# Homo sapiens TTC39B (Tetratricopeptide repeat protein 39B)

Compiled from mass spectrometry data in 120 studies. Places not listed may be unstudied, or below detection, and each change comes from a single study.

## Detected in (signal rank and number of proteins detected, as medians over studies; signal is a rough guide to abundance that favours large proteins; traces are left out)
mature monocyte-derived dendritic cells | no. 800 of 3800 (1 study)
stratum corneum | no. 920 of 3500 (1 study)
skin | no. 1200 of 3200 (4 studies, 1100 to 3300)
organotypic epidermis | no. 2000 of 6700 (1 study)
monocyte-derived mature dendritic cells | no. 1600 of 3900 (1 study)
NCI-H660 cells | no. 2500 of 9500 (1 study)
kidney tubulointerstitium | no. 2600 of 6800 (1 study)
monocyte-derived macrophages | no. 2400 of 5700 (4 studies, 1200 to 3900)
skin organoid epidermis | no. 2700 of 7100 (1 study)
intestinal organoid monolayers (Homo sapiens with microbial community) | no. 2600 of 6300 (1 study)
mature monocyte-derived dendritic cells (Homo sapiens with human herpesvirus 1) | no. 2000 of 3800 (1 study)
patient-derived tumoroids | no. 2700 of 6600 (1 study)
bone marrow mesenchymal progenitor cells | no. 2000 of 3500 (1 study)
soleus muscle | no. 2600 of 5800 (1 study)
mature monocyte-derived dendritic cells (Homo sapiens with human herpesvirus 2) | no. 2200 of 3800 (1 study)
urothelial cells | no. 3200 of 7500 (1 study)
glioma stem cells | no. 2700 of 5300 (2 studies, 2500 to 2900)
urothelial cells (Homo sapiens with BK polyomavirus) | no. 3200 of 7500 (1 study)
platelets | no. 2300 of 3800 (2 studies)
kidney | no. 2600 of 4200 (2 studies, 2200 to 2900)
renal proximal tubular epithelial cells | no. 3600 of 7500 (1 study)
substantia nigra | no. 3000 of 5200 (1 study)
pancreatic islets | no. 3500 of 6900 (1 study)
T47D cells | no. 3200 of 5900 (3 studies, 3200 to 3400)
GP2d cells | no. 3400 of 6200 (1 study)
renal proximal tubular epithelial cells (Homo sapiens with BK polyomavirus) | no. 3700 of 7500 (1 study)
kidney cortex | no. 3400 of 6200 (1 study)
cultured adipocytes | no. 3500 of 6000 (1 study)
COR-L24 cells | no. 4200 of 8500 (1 study)
HEL cells | no. 3400 of 5500 (1 study)
liver | no. 3800 of 6500 (4 studies, 3500 to 5300)
HCT-15 cells | no. 3500 of 5400 (1 study)
SW1463 cells | no. 4400 of 8600 (1 study)
HepG2 cells | no. 4300 of 8200 (4 studies, 4000 to 4900)
jejunal enterocytes | no. 3800 of 6200 (1 study)
THP-1 macrophages | no. 3400 of 4900 (3 studies, 2100 to 4500)
head and neck squamous cell carcinoma tumor | no. 4700 of 9200 (1 study)
colorectal tumor | no. 4400 of 8000 (2 studies, 2400 to 6500)
MCF10A cells | no. 3700 of 5600 (1 study)
mesenchymal stem cells | no. 4000 of 6300 (1 study)
HFFF-TERT fibroblasts (Homo sapiens with human cytomegalovirus) | no. 3800 of 5800 (1 study)
colorectal cancer organoids | no. 4100 of 6300 (2 studies, 3900 to 4200)
HFFF-TERT fibroblasts (Homo sapiens with Human betaherpesvirus 5) | no. 4500 of 7800 (1 study)
pleura | no. 3800 of 5500 (1 study)
tumor | no. 4200 of 6200 (1 study)
kidney tubular epithelial cells | no. 5100 of 9200 (1 study)
LS1034 cells | no. 4700 of 7900 (1 study)
iPSC-derived astrocytes (Homo sapiens with JC polyomavirus) | no. 4700 of 7600 (1 study)
hESC-derived organoids | no. 4600 of 7200 (1 study)
MCF7 and T47D cells | no. 4700 of 7400 (1 study)
jejunal mucosa | no. 4400 of 6400 (1 study)
THP-1 macrophages (Homo sapiens with Vaccinia virus) | no. 4600 of 7200 (1 study)
SW1990 cells | no. 4600 of 7000 (1 study)
DLD-1 cells | no. 5400 of 9300 (2 studies, 4700 to 6000)
colon organoids | no. 4600 of 6800 (1 study)
adrenal gland | no. 4600 of 6900 (2 studies, 4300 to 5000)
mesangial cells | no. 4600 of 6800 (1 study)
HMC3 cells | no. 5100 of 8200 (1 study)
LNCaP cells | no. 4900 of 7400 (2 studies, 3900 to 5800)
lung | no. 5600 of 9800 (2 studies, 5300 to 5900)
HEK293T cells | no. 5100 of 8100 (1 study)
trophectoderm-like cells | no. 5300 of 8600 (1 study)
Ishikawa cells | no. 4700 of 6800 (1 study)
jejunal enteroids | no. 4700 of 6700 (1 study)
MCF7 cells | no. 5100 of 7600 (2 studies, 4500 to 5600)
BT-549 cells | no. 4900 of 7000 (1 study)
IMR-90 cells | no. 5000 of 7500 (1 study)
Merkel cell carcinoma xenograft tumor (Homo sapiens with Mus musculus) | no. 6600 of 11000 (1 study)
lentoid bodies | no. 6000 of 8700 (1 study)
MDA-MB-468 cells | no. 6100 of 8800 (2 studies, 4600 to 7500)

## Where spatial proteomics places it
cytosol | SGBS adipocytes, SGBS preadipocytes

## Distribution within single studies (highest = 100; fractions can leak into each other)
HCC70 cells 100, HCC1954 cells 53, MCF7 cells 35, HCC1569 cells 28, down to BT-549 cells 19
T47D cells 100, SUM149PT cells 84, HCC1419 cells 58, HCC38 cells 55, down to CAL-51 cells 34
SUM185PE cells 100, HCC1599 cells 45, HCC2157 cells 40, MDA-MB-468 cells 40, down to MDA-MB-453 cells 18
TALL-104 cells 100, PEER cells 80, BE-13 cells 49, MOLT-16 cells 46, down to COG-LL-402h cells 2
COR-L24 cells 100, KYSE-270 cells 3, SU.86.86 cells 2

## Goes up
TNFa-mix vs untreated — human Caco-2 cells — 1.7-fold (n=6)
ancestral SARS-CoV-2 (3 days) vs UV-inactivated ancestral virus — human Calu-3 lung adenocarcinoma cells — 1.4-fold (n=3)
ancestral SARS-CoV-2 (3 days) vs not infected — human Calu-3 lung adenocarcinoma cells — 1.4-fold (n=3)
colorectal cancer vs adenoma — colorectal carcinoma tissue vs colorectal adenoma tissue — 1.9-fold (n=30)
toxic epidermal necrolysis vs healthy skin — pan-cytokeratin-positive keratinocytes laser-microdissected from FFPE skin biopsies of people — 3.4-fold (n=5)
Sendai virus infection vs uninfected — subcellular fractions of human fibroblast cells — 1.7-fold (n=3)
14 days on 2D polystyrene vs day 0 — CD34-positive hematopoietic stem cells from mobilized peripheral blood of healthy donors, expanded in vitro — 2.6-fold (n=4)
14 days on 3D PDMS scaffolds vs day 0 — CD34-positive hematopoietic stem cells from mobilized peripheral blood of healthy donors, expanded in vitro — 2.7-fold (n=4)
Ngn2-induced neurons (18 days) vs hiPSCs — human hiPSC-derived Ngn2-induced neurons vs human hiPSCs — 2.6-fold (n=2)
day 4 of differentiation vs day 0 iPSCs — human Ff-I01 iPSCs differentiated into hepatocyte-like cells in 2D culture — 4.9-fold (n=2)
apical-out suspension culture vs Matrigel culture, both in differentiation medium for 6 days — human jejunal enteroids derived from adult stem cells — 2-fold (n=4)
differentiation day 3 (72 h) vs proliferating myoblasts (day -1) — immortalized human KM155C25 skeletal muscle satellite cells — 1.3-fold (n=3)
differentiation day 4 (96 h) vs proliferating myoblasts (day -1) — immortalized human KM155C25 skeletal muscle satellite cells — 1.8-fold (n=3)
compound T (48 h) vs DMSO — human LNCaP cells — 1.5-fold (n=3)
long-term estrogen-deprived (LTED) cells in their own estrogen-free medium vs parental cells in normal medium — human MCF7 breast cancer cells — 1.9-fold (n=3)
long-term estrogen deprivation vs parental regular medium — human MCF7 breast cancer cells — 2.1-fold (n=3)
M1 polarization (LPS + IFN-gamma) vs M2 polarization (IL-4 + IL-13) — in vitro polarized macrophages derived from blood monocytes of healthy donors — 2.8-fold (n=3)
SARS-CoV-2 infection (72 h) vs mock infection — primary human nasal epithelial cells differentiated at air-liquid interface — 1.9-fold (n=6)
doxycycline-induced CDS2 knockout vs DMSO vehicle — human OMM2.5 uveal melanoma cells expressing Cas9 with a doxycycline-inducible CDS2 sgRNA — 1.3-fold (n=3)
rosiglitazone vs DMSO (8 days) — in vitro differentiated human SGBS adipocytes — 1.6-fold (n=3)
10 µM TBBPA vs DMSO (8 days) — in vitro differentiated human SGBS adipocytes — 2-fold (n=4)
10 µM TCBPA vs DMSO (8 days) — in vitro differentiated human SGBS adipocytes — 1.8-fold (n=4)

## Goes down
osteogenic induction for 14 days vs growth medium (day 0), mock control cells — human ASC/TERT1 adipose-derived mesenchymal stem cells carrying an empty vector — 1.8-fold (n=3)
EBV infection (2 days) vs uninfected — primary B cells isolated from human peripheral blood and cultured — 1.6-fold (n=3)
EBV infection (4 days) vs uninfected — primary B cells isolated from human peripheral blood and cultured — 2-fold (n=3)
EBV infection (7 days) vs uninfected — primary B cells isolated from human peripheral blood and cultured — 3-fold (n=3)
EBV infection (14 days) vs uninfected — primary B cells isolated from human peripheral blood and cultured — 4.6-fold (n=3)
EBV infection (28 days) vs uninfected — primary B cells isolated from human peripheral blood and cultured — 5.6-fold (n=3)
embryoid body differentiation vs undifferentiated stem cells — embryoid bodies differentiated from human H9 embryonic stem cells vs human H9 embryonic stem cells — 1.9-fold (n=3)
embryoid body differentiation vs undifferentiated stem cells — embryoid bodies differentiated from human HS980 embryonic stem cells vs human HS980 embryonic stem cells — 1.9-fold (n=3)
gefitinib-resistant HCC827/GR vs parental HCC827 — human HCC827 lung adenocarcinoma cells — 2-fold (n=3)
CB039 (24 h) vs DMSO — human HCT-116 colon cancer cells — 1.8-fold (n=4)
auxin-induced UPF1 depletion (24 h) vs DMSO — human HCT116 cells with auxin-inducible degron-tagged UPF1 — 1.5-fold (n=4)
Inflachromene (5 days) vs untreated — proliferative early-passage human IMR90 lung fibroblasts — 1.7-fold (n=3)
day 2 vs day 0 of neuronal differentiation — H9 human embryonic stem cells differentiating into induced neurons by NGN2 induction — 1.5-fold (n=2)
day 4 vs day 0 of neuronal differentiation — H9 human embryonic stem cells differentiating into induced neurons by NGN2 induction — 2.1-fold (n=2)
day 6 vs day 0 of neuronal differentiation — H9 human embryonic stem cells differentiating into induced neurons by NGN2 induction — 2.3-fold (n=2)
day 8 vs day 0 of neuronal differentiation — H9 human embryonic stem cells differentiating into induced neurons by NGN2 induction — 2.2-fold (n=2); this study has 2 more such comparisons
day 7 of neuronal induction vs undifferentiated iPSCs — human iPSC-derived cells carrying doxycycline-inducible NGN2, cultured feeder-free — quantified only in iPSC (n=3)
day 11 of differentiation vs day 0 iPSCs — human Ff-I01 iPSCs differentiated into hepatocyte-like cells in 2D culture — 2.1-fold (n=3)
day 13 of differentiation vs day 0 iPSCs — human Ff-I01 iPSCs differentiated into hepatocyte-like cells in 2D culture — 2.2-fold (n=3)
10 nM R1881 vs ethanol vehicle — human LNCaP cells grown in charcoal-stripped serum medium — 1.7-fold (n=3)
TGF-β1 (10 days) vs untreated — human MCF10A cells — 1.4-fold (n=2)
tamoxifen-resistant (TAMR) cells with 4-hydroxytamoxifen vs parental cells in normal medium — human MCF7 breast cancer cells — 2.2-fold (n=3)
CAF-induced MDSC vs immature dendritic cells — monocyte-derived myeloid cells from healthy human blood donors — 3.9-fold (n=3)
2% DMSO vs N2B27 medium without DMSO — human naive pluripotent stem cells differentiated in 2D culture toward trophectoderm — 1.8-fold
temozolomide for 6 days vs untreated — human U251 glioblastoma cells under continuous temozolomide treatment — 2.6-fold (n=5)
temozolomide for 10 days vs untreated — human U251 glioblastoma cells under continuous temozolomide treatment — 1.7-fold (n=5)
temozolomide for 21 days vs untreated — human U251 glioblastoma cells under continuous temozolomide treatment — 1.6-fold (n=5)

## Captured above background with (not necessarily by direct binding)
His-VAPA pull-down vs His-GFP alone — His-tag pull-downs from cultured human cells — quantified only in VAPA bait (n=4)
N-terminally FLAG-HA-tagged FAM98B pull-down vs parental cells without construct — anti-FLAG pull-downs from human HEK Flp-In T-REx 293 cells — 2.4-fold (n=3)
3D spheres enriched for cancer stem cells vs adherent 2D culture — primary high-grade serous ovarian cancer cells derived from patient ascites and cultured ex vivo — 2.1-fold (n=10)

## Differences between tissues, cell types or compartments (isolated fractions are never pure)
nucleus vs cytosol, resting cells — Homo sapiens CD4+ T cells — 3.7-fold lower (n=3)
membrane/organelle fraction vs cytosol, resting cells — Homo sapiens CD4+ T cells — 2.4-fold lower (n=3)
immortalized HCMEC/D3 cells vs primary HBMVEC — Homo sapiens — 2.4-fold higher (n=3)
islets vs exocrine tissue, non-pregnant — Homo sapiens — 1.9-fold higher (n=6)

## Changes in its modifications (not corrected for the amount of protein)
S120 phosphorylation (Q5VTQ0): CRP-XL (10 µg/ml, 5 min) vs resting — washed blood platelets from healthy adult volunteers — 3-fold higher (n=5)
S120 phosphorylation (Q5VTQ0): 10% serum (10 min) vs untreated — human MIA PaCa-2 cells — 5.4-fold higher (n=4)
S120 phosphorylation (Q5VTQ0): SCF (8 min) vs untreated — human skin-derived mast cells cultured from skin — quantified only in SCF 8 min (n=3)
S120 phosphorylation (Q5VTQ0): SCF (30 min) vs untreated — human skin-derived mast cells cultured from skin — quantified only in SCF 30 min (n=3)
S120 phosphorylation (Q5VTQ0): SCF (8 min) vs untreated — human skin-derived mast cells cultured from foreskin tissue — quantified only in SCF 8 min (n=3)
S120 phosphorylation (Q5VTQ0): SCF (30 min) vs untreated — human skin-derived mast cells cultured from foreskin tissue — quantified only in SCF 30 min (n=3)
S120 phosphorylation (Q5VTQ0): lipid-tethered Siglec-9 glycopolypeptide vs vehicle, both with LPS for 5 min — CMAS knockout THP-1 macrophages stimulated with LPS — 1.4-fold higher (n=3)